## Streptomyces coelicolor SCO0305 – TIR domain-containing protein

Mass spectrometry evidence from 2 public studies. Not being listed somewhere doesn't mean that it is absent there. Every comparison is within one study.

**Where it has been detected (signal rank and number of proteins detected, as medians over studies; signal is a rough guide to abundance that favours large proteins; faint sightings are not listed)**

cultured cells  #1200 of 1900 (2 studies, 1100 to 1200)

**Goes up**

strain 2H1I vs wild type [Streptomyces coelicolor colonies grown on SFM agar]: 2.3x (n=3)
strain 9H1A vs wild type [Streptomyces coelicolor colonies grown on SFM agar]: 4.1x (n=3)